**Mus musculus Eif4enif1 – Eukaryotic translation initiation factor 4E transporter [Q9EST3]**

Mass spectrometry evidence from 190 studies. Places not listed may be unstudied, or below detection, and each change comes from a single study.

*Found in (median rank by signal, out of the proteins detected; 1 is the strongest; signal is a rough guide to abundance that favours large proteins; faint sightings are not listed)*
- mini-oocytes; no. 190 of 6000 (1 study)
- full-grown oocytes; no. 140 of 3200 (2 studies, 130 to 150)
- germinal vesicle oocytes; no. 230 of 3800 (2 studies, 180 to 280)
- oocytes; no. 240 of 2000 (7 studies, 110 to 790)
- MII oocytes; no. 640 of 3800 (4 studies, 260 to 1900)
- 1-cell embryo; no. 480 of 2000 (2 studies, 400 to 560)
- metaphase II oocytes; no. 440 of 1600 (1 study)
- primary neurons; no. 1800 of 9200 (1 study)
- muscle stem cells; no. 1500 of 6900 (1 study)
- CGR8 cells; no. 1500 of 6000 (1 study)
- lymph node T cells; no. 1700 of 7000 (1 study)
- embryo head; no. 1900 of 7400 (1 study)
- Th17 cells; no. 1800 of 6000 (1 study)
- late 1-cell embryo; no. 1800 of 5200 (2 studies, 1500 to 2200)
- B16-F10 cells; no. 2200 of 7400 (1 study)
- activated splenocytes; no. 1800 of 5000 (1 study)
- Th2 cells; no. 2300 of 7200 (2 studies, 1800 to 2700)
- embryo; no. 2000 of 5400 (2 studies, 430 to 3600)
- activated B cells; no. 2500 of 7800 (2 studies, 1900 to 3100)
- lung fibroblasts; no. 2500 of 7100 (1 study)
- E0771 cells; no. 2300 of 6000 (1 study)
- naive CD8+ T cells; no. 1900 of 4300 (1 study)
- retinal progenitor cells; no. 2000 of 4700 (1 study)
- blood progenitor cells; no. 2700 of 8300 (1 study)
- ML-1 cells; no. 2600 of 7000 (1 study)
- spinal cord neural stem cells; no. 2400 of 5400 (1 study)
- CD8+ T cells; no. 2700 of 6800 (10 studies, middle half 1900 to 4100)
- cortical neurons; no. 2500 of 5500 (4 studies, 1000 to 3600)
- NIH-3T3 cells; no. 2900 of 6800 (3 studies, 2200 to 3800)
- B cells; no. 2900 of 6800 (2 studies, 2300 to 3500)
- bone marrow-derived macrophages; no. 3100 of 7800 (3 studies, 2900 to 3400)
- MH22a cells; no. 2800 of 6300 (1 study)
- Hepa 1-6 cells; no. 3100 of 7800 (1 study)
- round spermatids; no. 3000 of 7000 (1 study)
- skeletal muscle; no. 2700 of 5600 (2 studies, 1100 to 4300)
- primary myoblasts; no. 2900 of 6000 (1 study)
- activated CD4+ T cells; no. 2600 of 4800 (1 study)
- pluripotent stem cells; no. 3200 of 7000 (1 study)
- cortical neurons (Mus musculus with West Nile virus); no. 2600 of 4800 (1 study)
- spermatogonia; no. 2900 of 5900 (2 studies, 2700 to 3100)
- embryonic stem cells; no. 2900 of 5200 (17 studies, middle half 2300 to 3200)
- blood basophils; no. 2400 of 3700 (1 study)
- anterior presomitic mesoderm; no. 3500 of 7500 (1 study)
- somites; no. 3500 of 7500 (1 study)
- CD4+ T cells; no. 3400 of 7100 (6 studies, 2300 to 3600)
- induced regulatory T cells; no. 2500 of 3800 (1 study)
- colon epithelial cells; no. 3500 of 7300 (2 studies, 3300 to 3700)
- posterior presomitic mesoderm; no. 3600 of 7400 (1 study)
- hippocampal neurons; no. 3800 of 8000 (1 study)
- spleen; no. 3700 of 7500 (5 studies, 1900 to 4600)
- cytotoxic T cells; no. 3500 of 6600 (5 studies, 3400 to 4200)
- femur; no. 3400 of 6200 (1 study)
- spleen B cells; no. 3300 of 5900 (2 studies)
- ovary; no. 3900 of 7900 (1 study)
- liver sinusoidal endothelial cells; no. 3500 of 6500 (1 study)
- striatum; no. 4100 of 8800 (1 study)
- MutuDC cells; no. 3500 of 6400 (1 study)
- T cells; no. 3600 of 6800 (2 studies, 3400 to 3900)
- RAW264.7 cells; no. 3500 of 6200 (1 study)
- embryonic fibroblasts; no. 3700 of 6800 (12 studies, middle half 3300 to 4200)
- cerebral cortex; no. 3700 of 7000 (3 studies, 3400 to 6000)
- hippocampus; no. 3800 of 7200 (4 studies, 2900 to 5100)
- liver; no. 3500 of 6000 (9 studies, middle half 3200 to 4900)
- gastruloids; no. 3200 of 5000 (1 study)
- mIMCD3 cells; no. 3300 of 5400 (1 study)
- pancreatic cancer cells; no. 3800 of 7100 (1 study)
- bone marrow inflammatory monocytes; no. 3800 of 6700 (1 study)
- cerebellum; no. 3900 of 6900 (3 studies, 3400 to 4400)
- fibroblasts; no. 4300 of 7900 (1 study)
- head; no. 3600 of 5800 (1 study)
- hepatoma cells; no. 4500 of 8600 (1 study)
- immortalized bone marrow-derived macrophages; no. 3500 of 5400 (2 studies, 3000 to 4100)
- γδT17 cells; no. 3800 of 6100 (1 study)
- lung adenocarcinoma cells; no. 3600 of 5500 (1 study)
- pelvis; no. 3800 of 6100 (1 study)
- Neuro-2a cells; no. 4200 of 7200 (2 studies)
- spermatocytes; no. 4100 of 7000 (1 study)
- heart; no. 3700 of 5700 (2 studies, 3100 to 4300)
- embryonic cerebral cortex; no. 3900 of 6200 (2 studies, 3200 to 4500)
- prefrontal cortex; no. 3900 of 6200 (1 study)
- brain; no. 4400 of 7700 (6 studies, 4000 to 5400)
- Ba/F3 cells; no. 3800 of 5700 (1 study)
- LM3 cells; no. 3900 of 5800 (1 study)
- BMA3.1A7 cells; no. 3800 of 5500 (1 study)
- hematopoietic progenitor cells; no. 4200 of 6600 (1 study)
- thalamus; no. 4900 of 8800 (1 study)
- glomeruli; no. 5200 of 9700 (1 study)
- thymus; no. 4600 of 7900 (2 studies, 4500 to 4800)
- J774A.1 cells; no. 4000 of 5900 (1 study)
- tenocytes; no. 4200 of 6200 (1 study)
- podocytes; no. 4600 of 7400 (1 study)
- colon epithelium (Mus musculus with Citrobacter rodentium); no. 4300 of 6300 (1 study)
- forearm bone; no. 4300 of 6400 (1 study)
- lung; no. 4700 of 7500 (4 studies, 2000 to 6100)
- mast cells; no. 4500 of 6600 (1 study)
- kidney; no. 5200 of 8700 (2 studies, 4200 to 6100)
- microglia; no. 4600 of 6700 (2 studies, 4300 to 4900)
- C2C12 cells; no. 4800 of 7200 (1 study)
- large intestine; no. 4900 of 7300 (1 study)
- testis; no. 5000 of 7200 (3 studies, 3700 to 6200)
- intestine; no. 5200 of 7800 (2 studies, 4800 to 5600)
- IMG microglial cells; no. 5400 of 8100 (1 study)
- visceral adipose tissue; no. 5900 of 8700 (1 study)
- subcutaneous adipose tissue; no. 5900 of 8700 (1 study)

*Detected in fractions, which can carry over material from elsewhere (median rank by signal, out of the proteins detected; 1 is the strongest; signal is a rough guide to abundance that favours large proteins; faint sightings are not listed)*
- embryonic stem cells, nucleus; no. 1600 of 6700 (1 study)
- pluripotent stem cells, chromatin; no. 1500 of 5600 (1 study)

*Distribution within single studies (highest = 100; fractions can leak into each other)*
- germinal vesicle oocytes 100, metaphase II oocytes 51, 1-cell embryo 33
- MII oocytes 100, late 1-cell embryo 79, late 2-cell embryo 15
- MII oocytes 100, late 1-cell embryo 66, late 2-cell embryo 13, 4-cell embryo 10, down to morula 6

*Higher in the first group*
- primary B cells from mouse lymph nodes, activated in culture; LPS + IL-4 stimulation vs naive: 2× (n=3)
- primary B cells from mouse lymph nodes; activated vs naive: 1.5× (n=3)
- CD19+ B cells sorted from lymph nodes of adult C57BL/6 mice; LPS and IL-4 (24 h) vs naive: 1.6× (n=3)
- B cells purified from lymph nodes of adult C57BL/6 mice; anti-CD40 (40 h) vs naive: 2× (n=3)
- B cells purified from lymph nodes of adult C57BL/6 mice; anti-IgM (40 h) vs naive: 2.6× (n=3)
- B cells purified from lymph nodes of adult C57BL/6 mice; anti-IgM + anti-CD40 (40 h) vs naive: 2.6× (n=3)
- B cells purified from lymph nodes of adult C57BL/6 mice; anti-IgM + anti-CD40 + IL-4 (40 h) vs naive: 2.5× (n=3)
- B cells purified from lymph nodes of adult C57BL/6 mice; anti-IgM + IL-4 (40 h) vs naive: 1.9× (n=3)
- CD8+ T cells from wild-type mice; CD3/CD28 stimulation for 48 h vs not stimulated, Foxk1 knockout: 3.7× (n=4)
- cultured early preimplantation embryos of mice; cycloheximide (9 h) vs untreated (9 h): 2.2× (n=2)
- cultured early preimplantation embryos of mice; cycloheximide (12 h) vs untreated (12 h): 4.5× (n=2)
- immortalized bone-marrow-derived macrophages from mice; Pam3CSK4 priming then transfected Kdo2-lipid A vs untreated: 1.6× (n=3)
- intestinal epithelial cells isolated from the colon of mice; wild-type Citrobacter rodentium infection vs uninfected: 1.4× (n=2)
- mouse small intestinal organoids grown in culture; hymeglusin vs untreated control: 3.1× (n=3)
- oocytes isolated from mouse ovaries; postnatal day 5 vs day 2: 6× (n=6)
- oocytes isolated from mouse ovaries; postnatal day 10 vs day 5: 1.8× (n=6)
- sorted blood reticulocytes of mice; Ube2h conditional knockout (Vav1-Cre) vs wild type: 1.6× (n=3)
- sorted blood reticulocytes of mice; Maea conditional knockout (Vav1-Cre) vs wild type: 2.1× (n=2)

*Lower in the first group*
- splenic CD23+ B cells from mice, purified and stimulated in vitro; TLR9 ligand added vs none, in wild-type B cells stimulated with anti-IgM and anti-CD40: 1.4× (n=4)
- splenic CD23+ B cells from mice, purified and stimulated in vitro; TLR9 ligand added vs none, in Rock1 knockout B cells stimulated with anti-IgM and anti-CD40: 1.4× (n=4)
- blastocysts from C57BL/6J female x PWK/PhJ male mice, cultured in vitro from 8-cell embryos vs full-grown oocytes of C57BL/6J female mice; blastocyst vs full-grown oocyte: 290× (n=2)
- brain of C57BL/6J mice; 4 weeks vs 1 week of age: 1.5× (n=9)
- mouse embryonic fibroblasts and early iPSC colonies during reprogramming with Yamanaka factors; CYLD-deficient vs wild-type, day 3 of reprogramming: 1.7× (n=3)
- mouse embryonic fibroblasts and early iPSC colonies during reprogramming with Yamanaka factors; CYLD-deficient vs wild-type, day 4 of reprogramming: 1.6× (n=3)
- cultured early preimplantation embryos of mice; untreated culture for 12 h vs 0 h: 3.6× (n=2)
- epiblast-like cells differentiated for 48 h from mouse J1 embryonic stem cells vs naive mouse J1 embryonic stem cells cultured in 2i/LIF; epiblast-like cells (48 h differentiation) vs naive embryonic stem cells, both wild type: 8.4× (n=3)
- frontal cortex of wild-type mice; 18 months vs 10 weeks of age: 3.1× (n=4)
- kidney of C57BL/6J mice; 4 weeks vs 1 week of age: 1.6× (n=10)
- mouse oocytes and preimplantation embryos; late 1-cell embryo vs MII oocyte: 1.5× (n=3)
- late 2-cell embryos of B6D2F1 mice vs late 1-cell embryos of B6D2F1 mice; late 2-cell embryos vs late 1-cell embryos: 5.5× (n=2)
- mouse oocytes and preimplantation embryos; late 2-cell embryo vs late 1-cell embryo: 4.9× (n=3)
- oocyte-like cells (mini-oocytes) induced in culture from mouse embryonic stem cells vs fully grown oocytes collected from ovaries of mice; 4F mini-oocytes (day 21) vs in vivo fully grown oocytes: 1.6× (n=3)
- oocyte-like cells (mini-oocytes) induced in culture from mouse embryonic stem cells vs fully grown oocytes collected from ovaries of mice; 8F mini-oocytes (day 21) vs in vivo fully grown oocytes: 1.7× (n=3)
- fully grown oocytes of adult mice; metaphase I vs germinal vesicle stage: 1.9× (n=2)
- primary hepatocytes isolated from liver of adult male C57BL/6NTac mice and 2D-cultured vs liver of adult male C57BL/6NTac mice; 24 h 2D culture of primary hepatocytes vs whole liver: 3.8× (n=8)
- phagosomes isolated from RAW264.7 mouse macrophages; IFN-γ activation vs resting: 1.9× (n=3)
- sorted male germ cells from mouse testis; round spermatids vs late diplotene spermatocytes: 1.7× (n=3)
- sorted male germ cells from mouse testis; zygotene vs leptotene spermatocytes: 2.1× (n=3)

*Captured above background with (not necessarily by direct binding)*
- streptavidin pull-downs of biotinylated proteins from cultured mouse embryonic cortical neurons; Myc-BirA*-TRIM9 deltaRING pull-down vs Myc-BirA* alone: 3.2× (n=2)
- streptavidin pull-downs of biotinylated proteins from cultured mouse embryonic cortical neurons; Myc-BirA*-TRIM67 deltaRING pull-down vs Myc-BirA* alone: 2.2× (n=2)
- streptavidin pull-downs of BirA*-fusion proximity labeling in mouse embryonic fibroblasts (MEFs); BirA*-Roquin-1 pull-down vs BirA* alone: 38× (n=4)
- anti-FLAG pull-downs from Eif4a2-knockout mouse embryonic stem cells; FLAG-Eif4a2 isoform 1 pull-down vs empty FLAG vector: 8.5× (n=3)
- anti-FLAG pull-downs from Eif4a2-knockout mouse embryonic stem cells; FLAG-Eif4a2 PTC pull-down vs empty FLAG vector: 8.4× (n=3)
- streptavidin pull-downs of biotinylated proteins from mouse im-PSC-C2 pancreatic fibroblasts; BirA*-TRIP6 proximity labelling vs BirA* alone: 2.1× (n=3)
- nucleic acid affinity pull-downs from lysates of mouse RAW 264.7 macrophages; 5' cap0 dsRNA vs 5' hydroxyl dsRNA: quantified only in dsRNA-CAP0 (n=4)
- streptavidin pull-downs of biotinylated proteins from mouse RAW264.7 macrophage cells expressing TurboID; TurboID-TTP pull-down vs TurboID alone, both after LPS for 4 h: 5× (n=3)
- streptavidin pull-downs of biotinylated proteins from mouse RAW264.7 macrophage cells expressing TurboID; TurboID-TTP pull-down vs TurboID alone, both after epoxomicin for 4 h: 2.1× (n=3)

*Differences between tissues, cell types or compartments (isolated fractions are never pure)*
- Mus musculus; kidney vs brain: 1.6× lower (n=2)
- Mus musculus; liver vs brain: 1.4× lower (n=2)
- mouse neural stem cells; nucleus vs whole cell input: 1.6× lower (n=4)
- mouse neural stem cells; nucleus vs cytosol: 1.6× lower (n=4)

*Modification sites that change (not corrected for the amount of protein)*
- S137 phosphorylation (Q9EST3): mouse 3T3-L1 adipocytes differentiated in culture; insulin (100 nM, 10 min) vs no insulin, in control cells: 1.9× lower (n=6)
- S137 phosphorylation (Q9EST3): mouse 3T3-L1 adipocytes differentiated in culture; insulin (100 nM, 10 min) vs no insulin, in MPQ-treated cells: 1.5× lower (n=4)
- S137 phosphorylation (Q9EST3): mouse 3T3-L1 adipocytes differentiated in culture; insulin (100 nM, 10 min) vs no insulin, in antimycin A-treated cells: 1.8× lower (n=4)
- S137 phosphorylation (Q9EST3): mouse 3T3-L1 adipocytes differentiated in culture; chronic insulin vs untreated, both insulin-stimulated: 2.3× higher (n=4)
- S137 phosphorylation (Q9EST3): mouse 3T3-L1 adipocytes differentiated in culture; TNF vs untreated, both insulin-stimulated: 1.6× higher (n=4)
- S137 phosphorylation (Q9EST3): cortex of 4-6 week-old mice; TrkC D240A;D242A knock-in vs wild type: 1.3× higher (n=4)
- S212 phosphorylation (Q9EST3): Erk1-knockout, Erk2-null mouse embryonic stem cells expressing analogue-sensitive Erk2 Q103A and inducible cRAF-ErT2; 4OHT induction of cRAF-ErT2 (2 h) vs non-induced, both with DMSO: 1.8× higher (n=3)
- S212 phosphorylation (Q9EST3): quiescent primary lung fibroblasts from mice, grown to confluence in culture; 32 °C vs 37 °C, both in 350 mOsm/l medium: 1.7× lower (n=2)
- S300 phosphorylation (Q9EST3): mouse 3T3-L1 adipocytes differentiated in culture; insulin (100 nM, 10 min) vs no insulin, in MPQ-treated cells: 4.8× higher (n=4)
- S300 phosphorylation (Q9EST3): mouse 3T3-L1 adipocytes differentiated in culture; insulin (100 nM, 10 min) vs no insulin, in antimycin A-treated cells: 3.1× higher (n=4)
- S341 phosphorylation (Q9EST3): ULK1/ULK2 double knockout mouse embryonic fibroblasts; HBSS starvation (1 h) vs fed DMEM, in ULK1-re-expressing cells: 1.8× lower (n=5)
- S341 phosphorylation (Q9EST3): mouse embryonic stem cells grown in SILAC medium; etoposide (0.5 µM, 4 h) vs untreated: 1.7× higher (n=2)
- S344 phosphorylation (Q9EST3): mouse embryonic stem cells (E14TG2a) differentiated towards epiblast-like cells; 30 min of epiblast-like cell induction vs untreated: 4.8× higher (n=4)
- S344 phosphorylation (Q9EST3): mouse embryonic stem cells grown in SILAC medium; etoposide (0.5 µM, 4 h) vs untreated: 1.6× higher (n=2)
- S352 phosphorylation (Q9EST3): mouse Ba/F3 pro-B cells expressing JAK2; ruxolitinib and EPO vs EPO alone, wild-type JAK2: 3.8× lower (n=4)
- S355 phosphorylation (Q9EST3): mouse Ba/F3 pro-B cells expressing JAK2; ruxolitinib and EPO vs EPO alone, wild-type JAK2: 3.9× lower (n=4)
- S373 phosphorylation (Q9EST3): mouse 3T3-L1 adipocytes differentiated in culture; insulin (100 nM, 10 min) vs no insulin, in control cells: 4.1× higher (n=6)
- S373 phosphorylation (Q9EST3): mouse 3T3-L1 adipocytes differentiated in culture; insulin (100 nM, 10 min) vs no insulin, in TNF-treated cells: 5.4× higher (n=4)
- S373 phosphorylation (Q9EST3): mouse Ba/F3 cells expressing FLT3-ITD with the insertion in the juxtamembrane domain; quizartinib (24 h) vs untreated: 2.1× lower (n=4)
- S373 phosphorylation (Q9EST3): mouse Ba/F3 cells expressing FLT3-ITD with the insertion in the tyrosine kinase domain; quizartinib (24 h) vs untreated: 2.7× lower (n=4)
- S373 phosphorylation (Q9EST3): mouse embryonic stem cells (E14TG2a) differentiated towards epiblast-like cells; 1 h of epiblast-like cell induction vs untreated: 4× higher (n=4)
- S373 phosphorylation (Q9EST3): Erk1-knockout, Erk2-null mouse embryonic stem cells expressing analogue-sensitive Erk2 Q103A and inducible cRAF-ErT2; 4OHT induction of cRAF-ErT2 (2 h) vs non-induced, both with DMSO: 2.1× higher (n=3)
- S373 phosphorylation (Q9EST3): hippocampus of adult male C57BL/6N mice; pilocarpine-induced status epilepticus vs mock treatment, both 4 h after, diazepam given to both: 1.5× higher (n=4)
- S563 phosphorylation (Q9EST3): mouse 3T3-L1 adipocytes differentiated in culture; chronic insulin vs untreated, both insulin-stimulated: 1.5× higher (n=4)
- S563 phosphorylation (Q9EST3): mouse Ba/F3 pro-B cells expressing JAK2; JAK2 V617F vs wild-type JAK2, both untreated: 1.7× lower (n=4)
- S586 phosphorylation (Q9EST3): mouse 3T3-L1 adipocytes differentiated in culture; chronic insulin vs untreated, both insulin-stimulated: 1.5× higher (n=4)
- S73 phosphorylation (Q9EST3): mouse Ba/F3 pro-B cells expressing JAK2; JAK2 V617F vs wild-type JAK2, both untreated: 3.2× lower (n=4)
- S73 phosphorylation (Q9EST3): mouse Ba/F3 pro-B cells expressing JAK2; ruxolitinib and EPO vs EPO alone, wild-type JAK2: 2.2× lower (n=4)
- S73 phosphorylation (Q9EST3): mouse embryonic stem cells (E14TG2a) differentiated towards epiblast-like cells; 24 h of epiblast-like cell induction vs untreated: 4.7× higher (n=4)
- S73 phosphorylation (Q9EST3): mouse embryonic stem cells (E14TG2a) differentiated towards epiblast-like cells; 72 h of epiblast-like cell induction vs untreated: 2.7× higher (n=4)
- S949 phosphorylation (Q9EST3): mouse 3T3-L1 adipocytes differentiated in culture; chronic insulin vs untreated, both insulin-stimulated: 1.6× higher (n=4)
- S949 phosphorylation (Q9EST3): mouse Ba/F3 pro-B cells expressing JAK2; JAK2 V617F vs wild-type JAK2, both untreated: 2.5× lower (n=4)
- T356 phosphorylation (Q9EST3): mouse Ba/F3 pro-B cells expressing JAK2; ruxolitinib and EPO vs EPO alone, wild-type JAK2: 3.1× lower (n=4)
- T767 phosphorylation (Q9EST3): mouse Ba/F3 pro-B cells expressing JAK2; ruxolitinib and EPO vs EPO alone, wild-type JAK2: quantified only in WT RUX+EPO (n=4)
- T767 phosphorylation (Q9EST3): cultured hippocampal neurons from mouse embryos (DIV21); high KCl (56 mM, 5 min) vs low KCl (5.6 mM, 5 min): 2.2× lower (n=4)
- T767 phosphorylation (Q9EST3): mouse NMuMG mammary epithelial cells stably expressing the indicated construct; Fgfr2 lacking exon 18 overexpression vs GFP: quantified only in GFP control (n=4)